**IGF1 versus no IGF1 in primary human myotubes on day 7 of serum-free differentiation (rows 1–145 of 437)**

Primary human myoblasts from vastus lateralis biopsies were differentiated for seven days in serum-free medium supplemented with fatty acids and carnitine, with or without 100 ng/ml IGF1. IGF1 acts through its receptor and AKT to promote muscle protein synthesis, myotube growth and the expression of mature contractile and metabolic proteins.

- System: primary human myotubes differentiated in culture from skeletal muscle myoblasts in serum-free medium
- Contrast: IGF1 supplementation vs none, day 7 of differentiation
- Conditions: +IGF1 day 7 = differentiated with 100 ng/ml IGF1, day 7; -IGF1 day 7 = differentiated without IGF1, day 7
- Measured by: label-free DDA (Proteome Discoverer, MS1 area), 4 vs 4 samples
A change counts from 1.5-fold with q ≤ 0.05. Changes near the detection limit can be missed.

Of 4809 proteins tested, 202 were higher and 235 lower in “+IGF1 day 7” than in “-IGF1 day 7”.

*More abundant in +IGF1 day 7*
gene,accession,fold change,replicates agreeing,q
MYL3,P08590,9.6×,4/4,0.02
DHX8,Q14562,8.5×,4/4,0.007
MYL2,P10916,6.1×,4/4,0.02
SFT2D2,O95562,5.7×,2/2,0.04
TBC1D4,O60343,5.6×,3/3,0.04
MYL1,P05976,5.2×,4/4,0.01
CRYZL1,O95825,5.1×,4/4,0.004
ATP1B4,Q9UN42,4.9×,4/4,0.01
MYBPC2,Q14324,4.9×,4/4,0.01
MYOM2,P54296,4.7×,4/4,0.01
PGAM2,P15259,4.6×,4/4,0.01
CYP27A1,Q02318,4.5×,4/4,0.008
HEATR3,Q7Z4Q2,4.4×,4/4,0.04
QPRT,Q15274,4.2×,3/3,0.02
CAMK2B,Q13554,4.2×,4/4,0.03
PYGM,P11217,4.2×,4/4,0.02
TNNI2,P48788,4.2×,4/4,0.01
CSRP3,P50461,4.1×,4/4,0.02
PACSIN1,Q9BY11,4×,4/4,0.04
CA3,P07451,4×,4/4,0.01
POGLUT2,Q6UW63,3.9×,2/2,0.03
SULT1A4,P0DMN0,3.9×,3/3,0.04
URM1,Q9BTM9,3.9×,4/4,0.01
ARHGAP12,Q8IWW6,3.6×,4/4,0.01
RRAD,P55042,3.5×,4/4,0.01
FKBP14,Q9NWM8,3.5×,4/4,0.03
MYOM1,P52179,3.4×,4/4,0.01
VWA5A,O00534,3.4×,4/4,0.01
RAB24,Q969Q5,3.4×,4/4,0.03
ENPP4,Q9Y6X5,3.4×,4/4,0.01
SEPTIN6,Q14141,3.3×,3/3,0.04
SERPINF1,P36955,3.1×,4/4,0.02
RAB9B,Q9NP90,3.1×,4/4,0.01
TBC1D1,Q86TI0,3.1×,3/3,0.03
PHYH,O14832,3.1×,4/4,0.02
MYOT,Q9UBF9,2.9×,4/4,0.004
TNNT3,P45378,2.9×,4/4,0.01
DNAAF5,Q86Y56,2.8×,4/4,0.04
VPS39,Q96JC1,2.8×,4/4,0.05
APOL2,Q9BQE5,2.8×,4/4,0.02
LAMA5,O15230,2.7×,4/4,0.04
MMP14,P50281,2.7×,4/4,0.03
SPTB,P11277,2.6×,4/4,0.03
LRRN1,Q6UXK5,2.6×,4/4,0.04
PADI2,Q9Y2J8,2.6×,4/4,0.01
ABCB7,O75027,2.5×,4/4,0.02
GM2A,P17900,2.5×,4/4,0.01
PATL1,Q86TB9,2.5×,4/4,0.04
MYL11,Q96A32,2.5×,4/4,0.02
TXLNB,Q8N3L3,2.5×,4/4,0.03
ANK1,P16157,2.5×,4/4,0.01
C1orf198,Q9H425,2.5×,4/4,0.05
CASQ2,O14958,2.5×,4/4,0.01
ALPK3,Q96L96,2.4×,4/4,0.01
MYH3,P11055,2.4×,4/4,0.01
GPD1,P21695,2.4×,4/4,0.02
CKMT2,P17540,2.4×,4/4,0.007
COL4A1,P02462,2.4×,4/4,0.01
RABGGTB,P53611,2.4×,4/4,0.02
DPP4,P27487,2.4×,4/4,0.01
PSMA2,P25787,2.4×,4/4,0.01
ATP1A4,Q13733,2.3×,3/3,0.05
EPHB1,P54762,2.3×,4/4,0.01
SPARC,P09486,2.3×,4/4,0.01
SMTN,P53814,2.3×,4/4,0.03
AGRN,O00468,2.3×,4/4,0.05
HECTD3,Q5T447,2.3×,4/4,0.02
MYL6,P60660,2.3×,4/4,0.03
SRL,Q86TD4,2.3×,4/4,0.01
GOLT1B,Q9Y3E0,2.3×,4/4,0.01
IFT27,Q9BW83,2.2×,4/4,0.01
PFDN1,O60925,2.2×,4/4,0.05
SHISA4,Q96DD7,2.2×,4/4,0.03

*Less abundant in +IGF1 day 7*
symbol,accession,fold change,replicates agreeing,q
ALDH3B1,P43353,6.7×,2/2,0.04
RAB3B,P20337,6.3×,3/3,0.02
TFPI2,P48307,5.7×,4/4,0.02
STAG2,Q8N3U4,4.3×,4/4,0.02
PIP5K1A,Q99755,4.2×,4/4,0.004
PPL,O60437,4.2×,4/4,0.02
GREM1,O60565,4.1×,3/3,0.04
NOL11,Q9H8H0,4×,2/2,0.05
ELP4,Q96EB1,3.9×,3/3,0.04
RAPGEF6,Q8TEU7,3.9×,4/4,0.008
KRT19,P08727,3.7×,4/4,0.04
BLOC1S4,Q9NUP1,3.6×,3/3,0.01
POGZ,Q7Z3K3,3.6×,4/4,0.008
SPIN1,Q9Y657,3.3×,4/4,0.04
LPCAT4,Q643R3,3.3×,4/4,0.02
WNT5A,P41221,3.3×,2/2,0.05
ACOX3,O15254,3.3×,4/4,0.008
KRT7,P08729,3.2×,4/4,0.003
CCN1,O00622,3×,4/4,0.04
H1-5,P16401,3×,4/4,0.003
NDRG1,Q92597,2.9×,4/4,0.01
SUPT6H,Q7KZ85,2.9×,4/4,0.02
PLPP3,O14495,2.8×,4/4,0.03
AHCTF1,Q8WYP5,2.8×,4/4,0.02
AJUBA,Q96IF1,2.8×,4/4,0.03
ENG,P17813,2.8×,4/4,0.03
BST1,Q10588,2.8×,4/4,0.01
NTN4,Q9HB63,2.7×,4/4,0.02
GLUL,P15104,2.7×,4/4,0.007
LAMA1,P25391,2.7×,4/4,0.02
TNXB,P22105,2.7×,4/4,0.02
RAB11A,P62491,2.7×,4/4,0.008
MELTF,P08582,2.7×,4/4,0.03
TRIOBP,Q9H2D6,2.6×,4/4,0.01
RBM34,P42696,2.6×,4/4,0.01
TAB2,Q9NYJ8,2.6×,4/4,0.01
MAK16,Q9BXY0,2.6×,4/4,0.04
PCYOX1L,Q8NBM8,2.6×,4/4,0.01
CASP8,Q14790,2.6×,4/4,0.02
ADH1B,P00325,2.6×,4/4,0.03
CD99L2,Q8TCZ2,2.5×,4/4,0.05
ANPEP,P15144,2.5×,4/4,0.003
HEATR1,Q9H583,2.5×,4/4,0.03
CDK5,Q00535,2.4×,4/4,0.01
ALPL,P05186,2.4×,4/4,0.01
RANBP10,Q6VN20,2.4×,4/4,0.003
UTP15,Q8TED0,2.4×,4/4,0.04
RRP1,P56182,2.4×,4/4,0.04
TCEA1,P23193,2.3×,4/4,0.01
ADAM9,Q13443,2.3×,4/4,0.03
ACAD9,Q9H845,2.3×,4/4,0.01
DDX24,Q9GZR7,2.3×,4/4,0.04
UBE2F,Q969M7,2.3×,4/4,0.01
RND3,P61587,2.3×,4/4,0.05
CTNNAL1,Q9UBT7,2.3×,2/2,0.02
L1CAM,P32004,2.3×,4/4,0.01
MGST1,P10620,2.3×,4/4,0.01
PRPF38A,Q8NAV1,2.3×,4/4,0.01
TIMP3,P35625,2.3×,3/3,0.04
CD9,P21926,2.3×,4/4,0.01
EHHADH,Q08426,2.2×,4/4,0.04
SNX9,Q9Y5X1,2.2×,4/4,0.02
ALDH1A3,P47895,2.2×,4/4,0.02
NFIC,P08651,2.2×,4/4,0.01
AKT3,Q9Y243,2.2×,4/4,0.03
MYL12A,P19105,2.2×,2/2,0.03
CDC42BPA,Q5VT25,2.2×,4/4,0.04
NAV2,Q8IVL1,2.2×,4/4,0.009
CYRIA,Q9H0Q0,2.1×,4/4,0.01
MACROH2A1,O75367,2.1×,4/4,0.004
MIB1,Q86YT6,2.1×,4/4,0.01
TIMM17B,O60830,2.1×,4/4,0.01

TBC1D4 (AS160), the AKT substrate that controls GLUT4 translocation, is about 5.6-fold higher with IGF1. Many sarcomeric proteins are also higher, among them MYL1–3, MYBPC2, myomesins and CSRP3, as are the muscle enzymes PYGM, PGAM2 and carbonic anhydrase 3. Lower proteins include keratins 7, 8 and 19, periplakin, gremlin-1, WNT5A and CCN1, which suggests that non-myogenic or less differentiated cells make up a smaller share of the IGF1 cultures.